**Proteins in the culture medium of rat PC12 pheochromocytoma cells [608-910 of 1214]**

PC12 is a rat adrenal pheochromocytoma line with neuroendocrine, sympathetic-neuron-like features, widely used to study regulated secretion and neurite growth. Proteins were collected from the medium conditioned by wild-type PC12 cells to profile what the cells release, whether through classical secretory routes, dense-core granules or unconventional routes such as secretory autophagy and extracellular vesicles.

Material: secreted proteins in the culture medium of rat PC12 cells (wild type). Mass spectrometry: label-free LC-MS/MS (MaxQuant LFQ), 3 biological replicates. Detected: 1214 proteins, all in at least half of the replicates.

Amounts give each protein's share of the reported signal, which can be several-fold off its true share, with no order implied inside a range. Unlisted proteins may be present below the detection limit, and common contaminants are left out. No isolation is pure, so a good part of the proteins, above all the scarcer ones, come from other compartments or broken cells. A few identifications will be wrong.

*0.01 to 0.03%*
Gene	Protein	Usual location
Abcb1	ATP-dependent translocase ABCB1	cell membrane and apical cell membrane
Abhd14b	Putative protein-lysine deacylase ABHD14B	cytoplasm and nucleus
Acp1	Low molecular weight phosphotyrosine protein phosphatase	cytoplasm
Add1	Alpha-adducin	cytoplasm and cytoskeleton
Adgrl1	Adhesion G protein-coupled receptor L1	cell membrane and cell projection
Adh5	Alcohol dehydrogenase class-3	cytoplasm
Adk	Adenosine kinase	nucleus
Adrm1	Proteasomal ubiquitin receptor ADRM1	cytoplasm and nucleus
Aifm1	Apoptosis-inducing factor 1, mitochondrial	mitochondrion and cytoplasm
Anp32a	Acidic leucine-rich nuclear phosphoprotein 32 family member A	nucleus and cytoplasm
Arl8b	ADP-ribosylation factor-like protein 8B	late endosome membrane and lysosome
Arpc5	Actin-related protein 2/3 complex subunit 5	cytoplasm and cytoskeleton
Asrgl1	Isoaspartyl peptidase/L-asparaginase	cytoplasm
Atad1	Outer mitochondrial transmembrane helix translocase	mitochondrion and peroxisome
Atl1	Atlastin-1	endoplasmic reticulum and Golgi
Atp6v1c1	V-type proton ATPase subunit C 1	cytoplasmic vesicle and secretory vesicle
Atxn10	Ataxin-10	cytoplasm and perinuclear region
Bin1	Myc box-dependent-interacting protein 1	nucleus and cytoplasm
Cacybp	Calcyclin-binding protein	nucleus and cytoplasm
Cant1	Soluble calcium-activated nucleotidase 1	endoplasmic reticulum and Golgi
Capza2	F-actin-capping protein subunit alpha-2	
Cat	Catalase	peroxisome
Ccs	Copper chaperone for superoxide dismutase	cytoplasm
Cisd1	CDGSH iron-sulfur domain-containing protein 1	mitochondrion
Cops4	COP9 signalosome complex subunit 4	cytoplasm and nucleus
Crip1	Cysteine-rich protein 1	
Crk	Adapter molecule crk	cytoplasm and cell membrane
Crnkl1	Crooked neck-like protein 1	nucleus
Dbn1	Drebrin	cytoplasm and cell projection
Dctn2	Dynactin subunit 2	cytoplasm and cytoskeleton
Dlst	Dihydrolipoyllysine-residue succinyltransferase component of 2-oxoglutarate dehydrogenase complex, mitochondrial	mitochondrion and nucleus
Dnajb11	DnaJ homolog subfamily B member 11	endoplasmic reticulum
Dnm2	Dynamin-2	cytoplasm and cytoskeleton
Ech1	Delta(3,5)-Delta(2,4)-dienoyl-CoA isomerase, mitochondrial	mitochondrion and peroxisome
Eif3d	Eukaryotic translation initiation factor 3 subunit D	cytoplasm
Eif3i	Eukaryotic translation initiation factor 3 subunit I	cytoplasm
Eif6	Eukaryotic translation initiation factor 6	cytoplasm and nucleus
Elob	Elongin-B	nucleus
Etf1	Eukaryotic peptide chain release factor subunit 1	cytoplasm
Fam162a	Protein FAM162A	mitochondrion
Fbl	rRNA 2'-O-methyltransferase fibrillarin	nucleus and nucleolus
Fxyd6	FXYD domain-containing ion transport regulator 6	cell membrane
G6pdx	Glucose-6-phosphate 1-dehydrogenase	cytoplasm and cytosol
Glo1	Lactoylglutathione lyase	
Gls	Glutaminase kidney isoform, mitochondrial	mitochondrion and cytoplasm
Gnai3	Guanine nucleotide-binding protein G(i) subunit alpha-3	cytoplasm and cell membrane
Gnb5	Guanine nucleotide-binding protein subunit beta-5	membrane
Gss	Glutathione synthetase	
Hdgf	Hepatoma-derived growth factor	nucleus and cytoplasm
Hmgcs1	Hydroxymethylglutaryl-CoA synthase, cytoplasmic	cytoplasm
Hnrnpc	Heterogeneous nuclear ribonucleoprotein C	nucleus
Hnrnpf	Heterogeneous nuclear ribonucleoprotein F	nucleus and nucleoplasm
Hras	GTPase HRas	cell membrane and Golgi
Hsd17b10	3-hydroxyacyl-CoA dehydrogenase type-2	mitochondrion
Idh2	Isocitrate dehydrogenase [NADP], mitochondrial	mitochondrion
Ilf3	Interleukin enhancer-binding factor 3	nucleus and nucleolus
Itm2b	Integral membrane protein 2B	Golgi and cell membrane
Itpa	Inosine triphosphate pyrophosphatase	cytoplasm
Kars1	Lysine--tRNA ligase	cytoplasm and cytosol
Khsrp	Far upstream element-binding protein 2	nucleus and cytoplasm
Lman1	Protein ERGIC-53	endoplasmic reticulum and Golgi
Lxn	Latexin	cytoplasm
Manf	Mesencephalic astrocyte-derived neurotrophic factor	secreted and endoplasmic reticulum
Maoa	Amine oxidase [flavin-containing] A	mitochondrion
Mapk1	Mitogen-activated protein kinase 1	cytoplasm and cytoskeleton
Mapre1	Microtubule-associated protein RP/EB family member 1	cytoplasm and cytoskeleton
Mapre2	Microtubule-associated protein RP/EB family member 2	cytoplasm and cytoskeleton
Marcksl1	MARCKS-related protein	cytoplasm and cytoskeleton
Mat2a	S-adenosylmethionine synthase isoform type-2	
Mesd	LRP chaperone MESD	endoplasmic reticulum
Minpp1	Multiple inositol polyphosphate phosphatase 1	endoplasmic reticulum and secreted
Mlec	Malectin	endoplasmic reticulum
Mmp10	Stromelysin-2	secreted and extracellular space
Mt-co2	Cytochrome c oxidase subunit 2	mitochondrion
Myo1d	Unconventional myosin-Id	cytoplasm and perikaryon
Myo5a	Unconventional myosin-Va	
Ngf	Beta-nerve growth factor	secreted and endosome lumen
Nit2	Omega-amidase NIT2	cytoplasm
Nln	Neurolysin, mitochondrial	mitochondrion and cytoplasm
Nploc4	Nuclear protein localization protein 4 homolog	cytoplasm and cytosol
Nptn	Neuroplastin	cell membrane and postsynaptic density
Nrcam	Neuronal cell adhesion molecule	cell membrane and cell projection
Nrp1	Neuropilin-1	mitochondrion and cell membrane
Nt5dc2	5'-nucleotidase domain-containing protein 2	cytoplasm
Ola1	Obg-like ATPase 1	cytoplasm and nucleus
P16391	RT1 class I histocompatibility antigen, AA alpha chain	membrane
P80349	Fuctinin-3	cytoplasm
Pacsin2	Protein kinase C and casein kinase substrate in neurons 2 protein	cytoplasm and cytoskeleton
Pafah1b2	Platelet-activating factor acetylhydrolase IB subunit alpha2	cytoplasm
Pak2	Serine/threonine-protein kinase PAK 2	cytoplasm and nucleus
Palm	Paralemmin-1	cell membrane and cell projection
Pgf	Placenta growth factor	secreted
Phyhipl	Phytanoyl-CoA hydroxylase-interacting protein-like	
Pitpna	Phosphatidylinositol transfer protein alpha isoform	cytoplasm and nucleus
Plbd2	Putative phospholipase B-like 2	lysosome
Plod1	Procollagen-lysine,2-oxoglutarate 5-dioxygenase 1	rough endoplasmic reticulum membrane
Pnp	Purine nucleoside phosphorylase	cytoplasm
Por	NADPH--cytochrome P450 reductase	endoplasmic reticulum
Ppm1f	Protein phosphatase 1F	
Ppp1r7	Protein phosphatase 1 regulatory subunit 7	nucleus
Ppp2cb	Serine/threonine-protein phosphatase 2A catalytic subunit beta isoform	cytoplasm and nucleus
Ppp5c	Serine/threonine-protein phosphatase 5	nucleus and cytoplasm
Prep	Prolyl endopeptidase	cytoplasm
Prpf19	Pre-mRNA-processing factor 19	nucleus and nucleoplasm
Prps1	Ribose-phosphate pyrophosphokinase 1	
Psma2	Proteasome subunit alpha type-2	cytoplasm and nucleus
Psmb2	Proteasome subunit beta type-2	cytoplasm and nucleus
Psmb4	Proteasome subunit beta type-4	cytoplasm and nucleus
Psmb5	Proteasome subunit beta type-5	cytoplasm and nucleus
Psmb6	Proteasome subunit beta type-6	cytoplasm and nucleus
Psmb9	Proteasome subunit beta type-9	cytoplasm and nucleus
Ptn	Pleiotrophin	secreted
Ptpn9	Tyrosine-protein phosphatase non-receptor type 9	cytoplasm
Rab1b	Ras-related protein Rab-1B	cytoplasm and membrane
Rab21	Ras-related protein Rab-21	endoplasmic reticulum and Golgi
Rala	Ras-related protein Ral-A	cell membrane and cleavage furrow
Rbmxrtl/Rbmxl1/Rbmx	RNA-binding motif protein, X chromosome retrogene-like	nucleus
Rhob	Rho-related GTP-binding protein RhoB	late endosome membrane and cell membrane
Rlc-a	Myosin regulatory light chain RLC-A	
Rnpep	Aminopeptidase B	secreted
Rpl13a	Large ribosomal subunit protein uL13	cytoplasm
Rpl15	Large ribosomal subunit protein eL15	cytoplasm
Rpl26	Large ribosomal subunit protein uL24	cytoplasm
Rpl27	Large ribosomal subunit protein eL27	cytoplasm and cytosol
Rpl9	Large ribosomal subunit protein uL6	cytoplasm
Rps12	Small ribosomal subunit protein eS12	nucleus and nucleolus
Rps15a	Small ribosomal subunit protein uS8	cytoplasm and nucleus
Rtcb	RNA-splicing ligase RtcB homolog	nucleus and cytoplasm
Sae1	SUMO-activating enzyme subunit 1	nucleus
Safb	Scaffold attachment factor B1	nucleus
Sdc4	Syndecan-4	membrane and secreted
Septin9	Septin-9	cytoplasm and cytoskeleton
Sfxn3	Sideroflexin-3	mitochondrion
Srsf2	Serine/arginine-rich splicing factor 2	nucleus
Ssr3	Translocon-associated protein subunit gamma	endoplasmic reticulum
St13	Hsc70-interacting protein	cytoplasm
Stx7	Syntaxin-7	early endosome membrane
Synj1	Synaptojanin-1	membrane and cytoplasm
Tars1	Threonine--tRNA ligase 1, cytoplasmic	cytoplasm
Tm9sf2	Transmembrane 9 superfamily member 2	endosome membrane and Golgi
Tmed10	Transmembrane emp24 domain-containing protein 10	endoplasmic reticulum and Golgi
Tpp2	Tripeptidyl-peptidase 2	cytoplasm and nucleus
Tpr	Nucleoprotein TPR	nucleus and nuclear pore complex
Trap1	Heat shock protein 75 kDa, mitochondrial	mitochondrion
Tsnax	Translin-associated protein X	cytoplasm and perinuclear region
Tuba4a	Tubulin alpha-4A chain	cytoplasm and cytoskeleton
Txnrd1	Thioredoxin reductase 1, cytoplasmic	cytoplasm
Uggt1	UDP-glucose:glycoprotein glucosyltransferase 1	endoplasmic reticulum
Vapb	Vesicle-associated membrane protein-associated protein B	endoplasmic reticulum
Vps29	Vacuolar protein sorting-associated protein 29	cytoplasm and membrane
Wars1	Tryptophan--tRNA ligase, cytoplasmic	cytoplasm
Xpnpep1	Xaa-Pro aminopeptidase 1	cytoplasm

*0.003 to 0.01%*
Gene	Protein	Usual location
Aco1	Cytoplasmic aconitate hydratase	cytoplasm and cytosol
Acy1a	Aminoacylase-1A	cytoplasm
Add3	Gamma-adducin	cytoplasm and cytoskeleton
Afdn	Afadin	cell junction and adherens junction
Agps	Alkyldihydroxyacetonephosphate synthase, peroxisomal	peroxisome
Ahcyl1	S-adenosylhomocysteine hydrolase-like protein 1	endoplasmic reticulum and cytoplasm
Aip	AH receptor-interacting protein	cytoplasm
Ak3	GTP:AMP phosphotransferase AK3, mitochondrial	mitochondrion
Ampd3	AMP deaminase 3	
Amph	Amphiphysin	cytoplasmic vesicle and secretory vesicle
Anp32b	Acidic leucine-rich nuclear phosphoprotein 32 family member B	nucleus
Anp32e	Acidic leucine-rich nuclear phosphoprotein 32 family member E	cytoplasm and nucleus
Ap1b1	AP-1 complex subunit beta-1	Golgi and cytoplasmic vesicle
Aplp2	Amyloid beta precursor like protein 2	membrane
Arl3	ADP-ribosylation factor-like protein 3	Golgi and cytoplasm
Arrb1	Beta-arrestin-1	cytoplasm and nucleus
Asl	Argininosuccinate lyase	
Atp5pf	ATP synthase peripheral stalk subunit F6, mitochondrial	mitochondrion
Blvra	Biliverdin reductase A	cytoplasm and cytosol
Brcc3	Lys-63-specific deubiquitinase BRCC36	nucleus and cytoplasm
Brox	BRO1 domain-containing protein BROX	nucleus
Btd	Biotinidase	secreted and extracellular space
Camk2g	Calcium/calmodulin-dependent protein kinase type II subunit gamma	sarcoplasmic reticulum membrane
Capn5	Calpain-5	
Caprin1	Caprin-1	cytoplasm and cytoplasmic ribonucleoprotein granule
Card9	Caspase recruitment domain-containing protein 9	cytoplasm
Cd59	CD59 glycoprotein	cell membrane and secreted
Chid1	Chitinase domain-containing protein 1	secreted and lysosome
Clic4	Chloride intracellular channel protein 4	cytoplasm and cytoskeleton
Clns1a	Methylosome subunit pICln	cytoplasm and cytosol
Cnp	2',3'-cyclic-nucleotide 3'-phosphodiesterase	membrane and melanosome
Cntfr	Ciliary neurotrophic factor receptor subunit alpha	cell membrane
Cops3	COP9 signalosome complex subunit 3	cytoplasm and nucleus
Coro7	Coronin-7	Golgi and cytoplasmic vesicle
Cox4i1	Cytochrome c oxidase subunit 4 isoform 1, mitochondrial	mitochondrion
Cox7a2	Cytochrome c oxidase subunit 7A2, mitochondrial	mitochondrion
Cpz	Carboxypeptidase Z	secreted and extracellular space
Crkl	Crk-like protein	
Csde1	Cold shock domain-containing protein E1	cytoplasm and stress granule
Ctbp1	C-terminal-binding protein 1	cytoplasm and nucleus
Ctnnb1	Catenin beta-1	cytoplasm and nucleus
Cyp51a1	Lanosterol 14-alpha demethylase	endoplasmic reticulum and microsome membrane
Dcps	m7GpppX diphosphatase	cytoplasm and nucleus
Ddx1	ATP-dependent RNA helicase DDX1	nucleus and cytoplasm
Dhcr7	7-dehydrocholesterol reductase	endoplasmic reticulum
Dnajc5	DnaJ homolog subfamily C member 5	cytoplasm and cytosol
Dync1li2	Cytoplasmic dynein 1 light intermediate chain 2	cytoplasm and cytoskeleton
Eif3e	Eukaryotic translation initiation factor 3 subunit E	cytoplasm and nucleus
Eif3g	Eukaryotic translation initiation factor 3 subunit G	cytoplasm and nucleus
Eif5b	Eukaryotic translation initiation factor 5B	cytoplasm
Elavl1	ELAV-like protein 1	cytoplasm and nucleus
Emc8	ER membrane protein complex subunit 8	endoplasmic reticulum
Ephx1	Epoxide hydrolase 1	microsome membrane and endoplasmic reticulum
Erlin2	Erlin-2	endoplasmic reticulum
Esd	S-formylglutathione hydrolase	cytoplasm and cytoplasmic vesicle
Farsa	Phenylalanine--tRNA ligase alpha subunit	cytoplasm
Gdf15	Growth/differentiation factor 15	secreted
Gfap	Glial fibrillary acidic protein	cytoplasm
Gipc1	PDZ domain-containing protein GIPC1	cytoplasm and membrane
Gmps	GMP synthase [glutamine-hydrolyzing]	cytoplasm and cytosol
Gnai1	Guanine nucleotide-binding protein G(i) subunit alpha-1	nucleus and cytoplasm
Gps1	COP9 signalosome complex subunit 1	cytoplasm and nucleus
Grpel1	GrpE protein homolog 1, mitochondrial	mitochondrion
Gsk3b	Glycogen synthase kinase-3 beta	cytoplasm and nucleus
Hmgn5	High mobility group nucleosome-binding domain-containing protein 5	nucleus
Hnrnpd	Heterogeneous nuclear ribonucleoprotein D0	nucleus and cytoplasm
Hnrnph2	Heterogeneous nuclear ribonucleoprotein H2	nucleus and nucleoplasm
Iah1	Isoamyl acetate-hydrolyzing esterase 1 homolog	
Ide	Insulin-degrading enzyme	cytoplasm and cytosol
Ilf2	Interleukin enhancer-binding factor 2	nucleus and nucleolus
Impdh2	Inosine-5'-monophosphate dehydrogenase 2	cytoplasm and nucleus
Ist1	IST1 homolog	cytoplasmic vesicle and cytoplasm
Jag2	Protein jagged-2	membrane
Khdrbs1	KH domain-containing, RNA-binding, signal transduction-associated protein 1	nucleus and cytoplasm
Kidins220	Kinase D-interacting substrate of 220 kDa	membrane and late endosome
Lrrc59	Leucine-rich repeat-containing protein 59	microsome membrane and endoplasmic reticulum
Lsr	Lipolysis-stimulated lipoprotein receptor	cell membrane and cell junction
Lss	Lanosterol synthase	endoplasmic reticulum
Lta4h	Leukotriene A-4 hydrolase	cytoplasm
Metap2	Methionine aminopeptidase 2	cytoplasm
Mybbp1a	Myb-binding protein 1A	nucleus and nucleolus
Naga	Alpha-N-acetylgalactosaminidase	lysosome
Nap1l1	Nucleosome assembly protein 1-like 1	nucleus and melanosome
Nckap1	Nck-associated protein 1	cell membrane and cell projection
Ndel1	Nuclear distribution protein nudE-like 1	cytoplasm and cytoskeleton
Ndrg2	Protein NDRG2	cytoplasm and perinuclear region
Ndufv2	NADH dehydrogenase [ubiquinone] flavoprotein 2, mitochondrial	mitochondrion
Negr1	Neuronal growth regulator 1	cell membrane
Nherf2	Na(+)/H(+) exchange regulatory cofactor NHE-RF2	endomembrane system and nucleus
Nop58	Nucleolar protein 58	nucleus and nucleolus
Nqo1	NAD(P)H dehydrogenase [quinone] 1	cytoplasm and cytosol
Nradd	Death domain-containing membrane protein NRADD	cell membrane and nucleus
Nrdc	Nardilysin	mitochondrion and cell projection
Oat	Ornithine aminotransferase, mitochondrial	mitochondrion
Pcna	Proliferating cell nuclear antigen	nucleus
Pdap1	28 kDa heat- and acid-stable phosphoprotein	
Pdlim5	PDZ and LIM domain protein 5	postsynaptic density and presynapse
Pepd	Xaa-Pro dipeptidase	
Pfkm	ATP-dependent 6-phosphofructokinase, muscle type	cytoplasm
Phgdh	D-3-phosphoglycerate dehydrogenase	
Plaa	Phospholipase A-2-activating protein	nucleus and cytoplasm
Plat	Tissue-type plasminogen activator	secreted and extracellular space
Plaur	Urokinase plasminogen activator surface receptor	cell membrane and secreted
Pld3	5'-3' exonuclease PLD3	endoplasmic reticulum and lysosome
Ppm1b	Protein phosphatase 1B	cytoplasm and cytosol
Ppm1g	Protein phosphatase 1G	cytoplasm and membrane
Prkra	Interferon-inducible double-stranded RNA-dependent protein kinase activator A	cytoplasm and perinuclear region
Psmb3	Proteasome subunit beta type-3	cytoplasm and nucleus
Psmd9	26S proteasome non-ATPase regulatory subunit 9	
Psme2	Proteasome activator complex subunit 2	
Ptpn11	Tyrosine-protein phosphatase non-receptor type 11	cytoplasm
Ptprn2	Receptor-type tyrosine-protein phosphatase N2	cytoplasmic vesicle and secretory vesicle membrane
Puf60	Poly(U)-binding-splicing factor PUF60	nucleus
Rab3c	Ras-related protein Rab-3C	cell membrane
Rock2	Rho-associated protein kinase 2	cytoplasm and cell membrane
Rpl27a	Large ribosomal subunit protein uL15	cytoplasm
Rps13	Small ribosomal subunit protein uS15	cytoplasm and nucleus
Rps5	Small ribosomal subunit protein uS7	cytoplasm and nucleus
Rras	Ras-related protein R-Ras	cell membrane
Rufy3	Protein RUFY3	cytoplasm and endomembrane system
Sec61a1	Protein transport protein Sec61 subunit alpha isoform 1	endoplasmic reticulum
Sema5a	Semaphorin-5A	membrane
Septin8	Septin-8	cytoplasm and cytoskeleton
Sfr1	Swi5-dependent recombination DNA repair protein 1 homolog	nucleus
Sfxn1	Sideroflexin-1	mitochondrion
Sgta	Small glutamine-rich tetratricopeptide repeat-containing protein alpha	cytoplasm and nucleus
Sirpa	Tyrosine-protein phosphatase non-receptor type substrate 1	membrane
Slc31a1	High affinity copper uptake protein 1	cell membrane and early endosome membrane
Snrnp200	U5 small nuclear ribonucleoprotein 200 kDa helicase	nucleus
Ssr4	Translocon-associated protein subunit delta	endoplasmic reticulum
Strap	Serine-threonine kinase receptor-associated protein	cytoplasm and nucleus
Stx4	Syntaxin-4	cell membrane and cell projection
Sugt1	Protein SGT1 homolog	cytoplasm and nucleus
Sytl4	Synaptotagmin-like protein 4	membrane and cytoplasmic vesicle
Tfrc	Transferrin receptor protein 1	cell membrane and melanosome
Tmpo	Lamina-associated polypeptide 2, isoform beta	nucleus and chromosome
Tollip	Toll-interacting protein	cytoplasm and endosome
Tomm22	Mitochondrial import receptor subunit TOM22 homolog	mitochondrion
Tomm70	Mitochondrial import receptor subunit TOM70	mitochondrion
Top1	DNA topoisomerase 1	nucleus and nucleolus
Tpp1	Tripeptidyl-peptidase 1	lysosome and melanosome
Trappc3	Trafficking protein particle complex subunit 3	Golgi and endoplasmic reticulum
Tsg101	Tumor susceptibility gene 101 protein	cytoplasm and early endosome membrane
Tub	Tubby protein homolog	cytoplasm and nucleus
Tubb2a	Tubulin beta-2A chain	cytoplasm and cytoskeleton
Ubxn4	UBX domain-containing protein 4	endoplasmic reticulum and nucleus
Vps26a	Vacuolar protein sorting-associated protein 26A	cytoplasm and endosome membrane
Wfdc2	WAP four-disulfide core domain protein 2	secreted
Yars1	Tyrosine--tRNA ligase, cytoplasmic	cytoplasm and nucleus
Yes1	Tyrosine-protein kinase Yes	cell membrane and cytoplasm
Zwint	Outer kinetochore KNL1 complex subunit ZWINT	nucleus and chromosome